# Mus musculus Mrps2 – Small ribosomal subunit protein uS2m [Q924T2]

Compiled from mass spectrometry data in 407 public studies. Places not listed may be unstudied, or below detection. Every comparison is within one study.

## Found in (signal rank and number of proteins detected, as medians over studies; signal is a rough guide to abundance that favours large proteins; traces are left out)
Pfa1 cells — no. 1000 of 4100 (1 study)
brown adipose tissue — no. 1200 of 4300 (9 studies, middle half 1200 to 1600)
hepatoma cells — no. 1700 of 8600 (1 study)
intestinal epithelial cells — no. 1800 of 7300 (1 study)
cardiomyocytes — no. 1600 of 5800 (2 studies, 1000 to 2200)
Neuro-2a cells — no. 1600 of 5200 (4 studies, 1300 to 1800)
intestinal organoids — no. 1700 of 5300 (2 studies, 1500 to 1800)
cancer-associated fibroblasts — no. 1800 of 5500 (1 study)
liver-recruited macrophages — no. 1700 of 4600 (1 study)
skeletal muscle fibers — no. 1100 of 1800 (1 study)
hematopoietic progenitor cells — no. 2000 of 6600 (1 study)
adipose tissue — no. 2000 of 6500 (1 study)
IMG microglial cells — no. 2200 of 7700 (2 studies, 2100 to 2400)
kidney tubules — no. 2100 of 6100 (2 studies, 1900 to 2300)
primary neurons — no. 2600 of 9200 (1 study)
left atrium — no. 2000 of 5300 (2 studies, 1000 to 2900)
osteoclasts — no. 1600 of 3400 (1 study)
C2C12 myotubes — no. 2000 of 5300 (2 studies, 1200 to 2800)
heart left ventricle — no. 1800 of 4200 (5 studies, 950 to 3100)
Hepa 1-6 cells — no. 2200 of 6100 (2 studies, 1900 to 2500)
right atrium — no. 2100 of 5500 (2 studies, 1000 to 3200)
LM3 cells — no. 2100 of 5800 (1 study)
immortalized bone marrow-derived macrophages — no. 2100 of 5700 (2 studies, 1600 to 2700)
Hoxb8 progenitor cells — no. 2000 of 4800 (1 study)
neuroblastoma tumor — no. 2600 of 8200 (2 studies, 1800 to 3500)
hepatocytes — no. 1800 of 3900 (5 studies, 970 to 4700)
mIMCD-3 cells — no. 2100 of 5100 (2 studies, 2000 to 2100)
C2C12 cells — no. 2300 of 6100 (2 studies)
intestinal crypts — no. 1900 of 4100 (1 study)
jejunum — no. 2600 of 7600 (2 studies, 2500 to 2700)
pancreatic cancer organoids — no. 2100 of 5100 (1 study)
immortalized macrophages — no. 1700 of 3400 (2 studies, 850 to 2600)
heart — no. 2100 of 4600 (21 studies, middle half 1700 to 2500)
kidney — no. 2400 of 5800 (19 studies, middle half 2000 to 2500)
MH22a cells — no. 2500 of 6300 (1 study)
KP-1 cells — no. 1900 of 3600 (1 study)
KPK cells — no. 2000 of 3700 (1 study)
leukemia stem cells — no. 2500 of 6100 (2 studies, 1900 to 3200)
diaphragm — no. 2600 of 6100 (1 study)
BV-2 cells — no. 2600 of 6200 (3 studies, 2500 to 3100)
Th17 cells — no. 1900 of 3100 (1 study)
Purkinje cells — no. 1700 of 2600 (1 study)
fibroblasts — no. 2700 of 6400 (2 studies, 1900 to 3400)
heart infarct border zone — no. 1800 of 2900 (1 study)
subcutaneous adipose tissue — no. 3100 of 8700 (1 study)
visceral adipose tissue — no. 3100 of 8700 (1 study)
Y1 cells — no. 2000 of 3400 (1 study)
reprogrammed hepatocytes — no. 2100 of 3800 (1 study)
hippocampal neurons — no. 2900 of 7300 (2 studies, 2500 to 3300)
muscle satellite cells — no. 1800 of 2700 (1 study)
small intestine epithelium — no. 2200 of 4200 (2 studies, 2000 to 2400)
AML cells — no. 2600 of 5600 (1 study)
colon epithelium (Mus musculus with Citrobacter rodentium) — no. 2700 of 6300 (1 study)
kidney medullary cells — no. 2200 of 4200 (1 study)
right ventricle — no. 2400 of 4900 (3 studies, 1200 to 2900)
lymph node fibroblastic reticular cells — no. 1800 of 2800 (1 study)
gastric epithelial cells — no. 2300 of 4400 (1 study)
liver — no. 2500 of 5400 (62 studies, middle half 2100 to 3100)
cortical neurons — no. 2600 of 5500 (5 studies, 2300 to 3300)
left ventricle — no. 2400 of 4900 (4 studies, 1200 to 2700)
B cells — no. 2800 of 6500 (3 studies, 2200 to 4300)
activated B cells — no. 3100 of 7800 (2 studies, 2900 to 3300)
proximal colon — no. 2700 of 5900 (1 study)
muscle-tendon junction — no. 2100 of 3400 (1 study)
J774A.1 cells — no. 2700 of 5900 (1 study)
large intestine — no. 3000 of 7300 (1 study)
quadriceps muscle — no. 2500 of 4700 (2 studies, 2200 to 2800)
small cell lung cancer cells — no. 2700 of 5700 (1 study)
testis — no. 3200 of 7800 (4 studies, 2900 to 4900)
mini-oocytes — no. 2800 of 6000 (1 study)
RAW264.7 cells (Mus musculus with Streptococcus suis) — no. 1900 of 2800 (1 study)
skeletal muscle — no. 2400 of 4200 (6 studies, 1500 to 3900)
blood progenitor cells — no. 3300 of 8300 (1 study)
embryonic stem cells — no. 2600 of 5200 (21 studies, middle half 2300 to 3100)
olfactory bulb — no. 2200 of 3600 (1 study)
MIN6 cells — no. 3300 of 8300 (1 study)
CD8+ T cells — no. 3000 of 6800 (10 studies, middle half 2800 to 3700)
Th2 cells — no. 3100 of 7200 (2 studies, 2500 to 3800)
gastruloids — no. 2600 of 5000 (1 study)
soleus muscle — no. 2600 of 4900 (4 studies, 1800 to 2900)
cardiac outflow tract — no. 2900 of 6200 (1 study)
BMA3.1A7 cells — no. 2800 of 5500 (1 study)
stomach — no. 3200 of 7700 (3 studies, 2600 to 4600)
embryonic fibroblasts — no. 3000 of 6500 (13 studies, middle half 2700 to 3700)
brain endothelial cells — no. 2800 of 5500 (3 studies, 2500 to 3200)
tenocytes — no. 2900 of 6200 (1 study)
intestine — no. 2900 of 6200 (2 studies, 2700 to 3200)
MutuDC cells — no. 3000 of 6400 (1 study)
LLC cells — no. 2800 of 5500 (1 study)
spinal cord stem cell cultures — no. 2600 of 4900 (1 study)
gastrocnemius muscle — no. 2400 of 4100 (3 studies, 2100 to 2600)
Ba/F3 cells — no. 2800 of 5300 (2 studies, 2500 to 3000)
neural stem cells — no. 3000 of 6500 (2 studies, 2200 to 3800)
primary hepatocytes — no. 2700 of 4900 (2 studies, 2200 to 3100)
dentate gyrus — no. 2600 of 4700 (1 study)
pancreatic cancer cells — no. 3200 of 7100 (1 study)
primary myoblasts — no. 2700 of 5000 (2 studies, 1800 to 3600)
retinal progenitor cells — no. 2700 of 4700 (1 study)
anterior presomitic mesoderm — no. 3300 of 7500 (1 study)
somites — no. 3300 of 7500 (1 study)
ileum — no. 3000 of 6100 (1 study)
colon epithelial cells — no. 2700 of 4700 (5 studies, 1900 to 4700)
distal colon — no. 3000 of 6000 (1 study)
B16-F10 cells — no. 3400 of 7400 (1 study)
macrophages — no. 2900 of 5500 (2 studies, 2700 to 3100)
embryonic cerebral cortex — no. 3100 of 6200 (2 studies, 2700 to 3500)
spermatogonia — no. 3100 of 5900 (2 studies, 2500 to 3700)
spermatocytes — no. 3300 of 7000 (1 study)
CD4+ T cells — no. 3100 of 6100 (5 studies, 2400 to 4000)
NIH-3T3 cells — no. 3200 of 6200 (4 studies, 2900 to 4000)
cytotoxic T cells — no. 3300 of 6600 (5 studies, 2800 to 3500)
striatum — no. 3300 of 6700 (4 studies, 2900 to 4700)
glomerulus — no. 2600 of 4200 (3 studies, 1200 to 2600)
GT1-7 cells — no. 2500 of 3700 (1 study)
ML-1 cells — no. 3400 of 7000 (1 study)
pancreatic epithelial cells — no. 3000 of 5400 (1 study)
MEF cells — no. 2900 of 5100 (1 study)
round spermatids — no. 3400 of 7000 (1 study)
Hoxb8-derived neutrophils — no. 2600 of 3900 (1 study)
cultured hippocampal neurons — no. 2700 of 4400 (1 study)
lymph node T cells — no. 3500 of 7000 (1 study)
posterior presomitic mesoderm — no. 3600 of 7400 (1 study)
hypothalamus — no. 3300 of 6300 (3 studies, 3200 to 3900)
NSC-34 cells — no. 3300 of 6300 (1 study)
cecum — no. 2700 of 4200 (1 study)
calvarial osteoblasts — no. 2900 of 4800 (1 study)
B16 cells — no. 3100 of 5600 (1 study)
small intestine — no. 3300 of 6000 (2 studies, 2800 to 3800)
colon — no. 4000 of 8800 (3 studies, 3700 to 4800)
N9 microglia — no. 3400 of 6300 (1 study)
preCFU-E bone marrow progenitors — no. 2900 of 4400 (1 study)
cortical cultures — no. 2800 of 4200 (1 study)
blastocyst — no. 2900 of 4300 (2 studies, 2800 to 2900)
cerebellum — no. 3500 of 6500 (4 studies, 1800 to 3800)
cortical cultures (Mus musculus with Human alphaherpesvirus 1) — no. 2800 of 4100 (1 study)
hippocampus — no. 3400 of 5800 (13 studies, middle half 3200 to 3900)
cultured microglia — no. 3700 of 7000 (1 study)
lung fibroblasts — no. 3700 of 7100 (1 study)
bEnd.3 cells — no. 3300 of 5600 (1 study)
nucleus accumbens — no. 3300 of 5400 (1 study)
spinal cord macrophages — no. 4100 of 8400 (1 study)
iKras PDAC cells — no. 3200 of 5100 (1 study)
gonadal adipose tissue — no. 3600 of 6400 (1 study)
pluripotent stem cells — no. 3700 of 7000 (1 study)
RAW264.7 cells — no. 3300 of 5300 (3 studies, 3100 to 3700)
thymus — no. 4000 of 7900 (2 studies, 3500 to 4500)
T cells — no. 3700 of 6800 (2 studies, 3400 to 4100)
bone marrow-derived macrophages — no. 3600 of 6400 (4 studies, 2700 to 5100)
dorsal root ganglion — no. 4000 of 7900 (3 studies, 1800 to 4300)
brain — no. 3700 of 6600 (17 studies, middle half 3100 to 3900)
colon (Mus musculus with Citrobacter rodentium) — no. 3200 of 4700 (1 study)
marginal zone B cells — no. 3300 of 4900 (1 study)
splenic marginal zone B cells — no. 3300 of 4900 (1 study)
astrocytes — no. 3900 of 6800 (2 studies, 2700 to 5100)
cortical neurons (Mus musculus with West Nile virus) — no. 3300 of 4800 (1 study)
lung — no. 3900 of 6800 (2 studies, 3300 to 4500)
retina — no. 3900 of 6700 (4 studies, 2600 to 5100)
cerebral cortex — no. 4000 of 6800 (7 studies, 2900 to 4700)
head — no. 3700 of 5800 (1 study)
pancreatic islets — no. 4500 of 8500 (2 studies, 4100 to 4900)
spleen — no. 4400 of 8200 (6 studies, 3900 to 5500)
lung tumor — no. 3500 of 5000 (2 studies, 3100 to 3900)
activated splenocytes — no. 3500 of 5000 (1 study)
spleen B cells — no. 3600 of 5300 (1 study)
bone marrow — no. 4400 of 7600 (2 studies, 3500 to 5200)
forebrain — no. 4400 of 7600 (1 study)
pancreas — no. 4400 of 7400 (2 studies, 4000 to 4700)
subcutaneous white adipose tissue — no. 4400 of 7100 (2 studies, 3500 to 5300)
γδT17 cells — no. 4100 of 6100 (1 study)
glomeruli — no. 5200 of 9700 (1 study)
CGR8 cells — no. 4100 of 6000 (1 study)
microglia — no. 4600 of 7400 (3 studies, 4300 to 6200)
ovary — no. 4800 of 7900 (1 study)
thalamus — no. 5100 of 8800 (1 study)
prefrontal cortex — no. 4300 of 6200 (1 study)
podocytes — no. 4800 of 7400 (1 study)
kidney glomerulus — no. 5300 of 8800 (1 study)

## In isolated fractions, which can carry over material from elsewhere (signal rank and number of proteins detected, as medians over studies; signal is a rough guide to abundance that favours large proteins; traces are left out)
heart, mitochondria — no. 340 of 3000 (1 study)
brown adipose tissue, mitochondria — no. 430 of 1500 (1 study)
neocortex, 80S ribosomes — no. 560 of 2200 (1 study)
bone marrow, membranes — no. 1300 of 8500 (1 study)
heart, decellularized extracellular matrix — no. 730 of 2600 (1 study)
mesothelial cells, membranes — no. 880 of 3700 (1 study)
hepatic stellate cells, membranes — no. 940 of 3900 (1 study)
brown adipocytes, mitochondria — no. 930 of 3200 (1 study)
cerebral cortex, synaptosomes — no. 1600 of 8100 (1 study)
hippocampus, synaptosomes — no. 1600 of 8100 (1 study)
small intestinal epithelial cells, membranes — no. 1600 of 6400 (1 study)
embryonic stem cells, nucleus — no. 1800 of 6700 (1 study)
kidney, nuclear extract — no. 2000 of 7200 (1 study)

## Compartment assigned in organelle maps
mitochondrion — cortical neurons, primary neurons, liver, E14TG2a cells, RAW264.7 cells

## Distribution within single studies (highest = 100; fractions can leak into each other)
kidney 100, liver 64, brain 22
kidney 100, lung 33, thymus 32, spleen 21
BV-2 cells 100, cultured microglia 38, microglia 6
kidney 100, liver 88, brain 48
heart 100, kidney 80, liver 72, skeletal muscle 72, down to lung 20
dorsal spinal cord 100, dorsal root ganglion 65, paw skin 64, sciatic nerve 35
fractions of neural stem cells: nucleus 100, whole 69, cytosol 47
fractions of 4T1 cells: motile vesicles 100, blebbisomes 63, 2800 g pellet 19, large extracellular vesicles 6, down to small extracellular vesicles 3

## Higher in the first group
primary B cells from mouse lymph nodes, activated in culture | LPS + IL-4 stimulation vs naive | 2.9× (n=3)
CD19+ B cells sorted from lymph nodes of adult C57BL/6 mice | LPS and IL-4 (24 h) vs naive | 2.1× (n=3)
B cells purified from lymph nodes of adult C57BL/6 mice | anti-CD40 (40 h) vs naive | 1.6× (n=3)
B cells purified from lymph nodes of adult C57BL/6 mice | anti-CD40 + IL-4 (40 h) vs naive | 2× (n=3)
B cells purified from lymph nodes of adult C57BL/6 mice | anti-IgM (40 h) vs naive | 2.1× (n=3)
B cells purified from lymph nodes of adult C57BL/6 mice | anti-IgM + anti-CD40 (40 h) vs naive | 2.7× (n=3); this study has 2 more such comparisons
blastocysts from C57BL/6J female x PWK/PhJ male mice, cultured in vitro from 8-cell embryos vs full-grown oocytes of C57BL/6J female mice | blastocyst vs full-grown oocyte | quantified only in Blastocyst (n=2)
FACS-sorted blood progenitor cells from mice | GATA-2 -77 enhancer mutant vs wild type | 1.5× (n=3)
membrane fraction of bone marrow cells from INR leukemic mice co-cultured with bone marrow endothelial cells | Compound 27 Elovl1 inhibitor (7 days) vs vehicle | 1.7× (n=3)
primary CD4+ T cells from mice transduced with an empty vector | CD3/CD28 activation for 24 h vs non-stimulated, empty vector | 1.6× (n=4)
primary CD4+ T cells from mice transduced with an empty vector | CD3/CD28 activation for 48 h vs non-stimulated, empty vector | 1.7× (n=4)
CD8+ T cells from wild-type mice | CD3/CD28 stimulation for 48 h vs not stimulated, Foxk1 knockout | 1.8× (n=4)
mouse embryonic fibroblasts and early iPSC colonies during reprogramming with Yamanaka factors | CYLD-deficient vs wild-type, day 3 of reprogramming | 1.8× (n=3)
mouse embryonic fibroblasts and early iPSC colonies during reprogramming with Yamanaka factors | CYLD-deficient vs wild-type, day 4 of reprogramming | 1.7× (n=3)
immortalized mouse embryonic fibroblasts | Lonp1 siRNA knockdown (48 h) vs non-targeting siRNA | 1.7× (n=3)
immortalized mouse embryonic fibroblasts | Clpp knockout plus Lonp1 knockdown vs control | 2.5× (n=3)
immortalized mouse embryonic fibroblasts | Lonp1 siRNA knockdown vs non-targeting siRNA, both in Clpp knockout cells | 1.9× (n=3)
mouse embryonic fibroblasts | CLPP siRNA vs control, both treated with 1.5 mM IMT for 48 h | 1.8× (n=4)
gastrocnemius muscle of adult male mice | COX10 knockout vs wild type | 2× (n=3)
Percoll-purified mitochondria from hearts of mice | Mterf4 knockout vs control | 3.2× (n=4)
Percoll-purified mitochondria from hearts of mice | Lrpprc knockout vs control | 2.3× (n=3)
Percoll-purified mitochondria from hearts of mice | Lrpprc knockout vs control at 7 weeks of age | 1.9× (n=4)
left ventricular heart tissue of mice with cardiomyocyte-selective Rhot1/2 deletion or controls | cardiomyocyte Rhot1/2 knockout vs control, at 4 weeks of age | 1.6× (n=6)
kidney of male mice | ischemia-reperfusion injury vs sham, both on control diet | 1.7× (n=3)
liver of mice | liver-specific Lonp1 knockout vs wild type | 1.7× (n=3)
liver of mice | long-acting glucagon analogue vs vehicle, chow diet | 1.6× (n=4)
naive CD4+ T cells purified from spleens of mice | 24 h activation with anti-CD3/CD28 vs resting, young mice | 1.9× (n=3)
primary hepatocytes isolated from liver of adult male C57BL/6NTac mice and 2D-cultured vs liver of adult male C57BL/6NTac mice | 24 h 2D culture of primary hepatocytes vs whole liver | quantified only in Cultured 24 h (n=8)
subcutaneous white adipose tissue of male C57BL/6J mice | cold (5 °C) vs thermoneutral (30 °C), 3 weeks | 2.5× (n=5)

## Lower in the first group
primary B cells from mouse lymph nodes, activated in culture | rapamycin vs no rapamycin, both with anti-IgM + anti-CD40 + IL-4 | 2× (n=3)
in vitro activated cytotoxic T lymphocytes from mouse, maintained in IL-2 | Usp30 knockout vs wild type, IL-2 maintained | 2.6× (n=4)
in vitro activated cytotoxic T lymphocytes from mouse, maintained in IL-2 | Usp30 knockout vs wild type, both restimulated with anti-CD3 for 4.5 h | 2.2× (n=4)
in vitro activated cytotoxic T lymphocytes from mouse, maintained in IL-2 | Usp30 knockout vs wild type, both restimulated with anti-CD3 for 4.5 h plus cycloheximide | 2.5× (n=4)
mouse embryonic fibroblasts | 1.5 mM IMT (48 h) vs untreated control | 2.3× (n=4)
mouse E14Tg2a embryonic stem cells | serum/LIF steady state vs 2iL ground state | 1.9× (n=3)
mouse E14Tg2a embryonic stem cells | epiblast-like stem cells (72 h) vs 2iL ground state | 1.6× (n=3)
mouse E14Tg2a embryonic stem cells | 2iL to serum/LIF for 1 day vs 2iL | 1.7× (n=3)
mouse E14Tg2a embryonic stem cells | 2iL to serum/LIF for 3 days vs 2iL | 1.6× (n=3)
ultrapure mitochondria isolated from hearts of 11-week-old mice | Ssbp1 knockout vs control | 1.5× (n=5)
ultrapure mitochondria isolated from hearts of 17-week-old mice | Ssbp1 knockout vs control | 1.8× (n=5)
heart tissue of mice | heterozygous Chchd10 mutant knock-in vs wild type | 1.4× (n=4)
Percoll-purified mitochondria from hearts of mice | Polrmt knockout vs control | 4.5× (n=9)
Percoll-purified mitochondria from hearts of mice | Twnk knockout vs control | 1.8× (n=3)
kidney of adult mice | unilateral ureteral obstruction vs sham operation | quantified only in Sham (n=5)
kidney of male mice | methionine-deprived diet vs control diet, both after ischemia-reperfusion injury | 1.6× (n=3)
liver tissue of adult male C57BL/6N mice on a chow diet | IMT vs vehicle, both on a chow diet | 3.9× (n=3)
liver tissue of adult male C57BL/6N mice on a high-fat diet | IMT vs vehicle, both on a high-fat diet | 4.9× (n=3)
ultrapure mitochondria isolated from liver of adult male C57BL/6N mice on a chow diet | IMT vs vehicle, both on a chow diet | 3.9× (n=3)
ultrapure mitochondria isolated from liver of adult male C57BL/6N mice on a high-fat diet | IMT vs vehicle, both on a high-fat diet | 4.4× (n=3)
polysome fraction from neocortex of CD-1 mice | E17 vs E15.5 | 1.7× (n=3)
oocytes isolated from mouse ovaries | postnatal day 10 vs day 5 | 1.5× (n=6)
oocytes isolated from mouse ovaries | postnatal day 15 vs day 10 | 1.6× (n=6)
right ventricle of mice | Pkp2 conditional knockout vs control | 1.4× (n=5)

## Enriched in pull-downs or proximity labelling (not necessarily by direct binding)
anti-FLAG pull-downs from nuclear extracts of mouse E14 embryonic stem cells | Mta3-FLAG pull-down vs untagged control pull-down | 2.2× (n=3, technical repeats)
anti-FLAG pull-downs from nuclear lysates of mouse embryonic stem cells | Smarca5-FLAG pull-down vs untagged wild-type control pull-down | 2.3× (n=3)
anti-KLF5 and control IgG immunoprecipitations from mouse trophoblast stem cells | KLF5 antibody pull-down vs IgG control | quantified only in TSC KLF5 (n=3)

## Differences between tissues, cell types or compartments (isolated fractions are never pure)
extracellular vesicles from mouse 4T1 breast cancer cells | MoVes vs small EVs | 35× higher (n=3)
extracellular vesicles from mouse 4T1 breast cancer cells | MoVes vs large EVs | 15× higher (n=3)
Mus musculus | dorsal spinal cord vs dorsal root ganglia | 1.6× higher (n=6)
Mus musculus | kidney vs brain | 4.6× higher (n=2)
Mus musculus | kidney vs brain | 2× higher (n=2)
Mus musculus | liver vs brain | 3× higher (n=2)
Mus musculus | liver vs brain | 1.8× higher (n=2)
Mus musculus | lung vs kidney | 3.2× lower (n=3)
Mus musculus nuclear extract | lung vs liver, ZT7 | 2.8× lower (n=3)
Mus musculus nuclear extract | lung vs liver, ZT10 | 3.3× lower (n=3)
mouse neural stem cells | nucleus vs cytosol | 1.9× higher (n=4)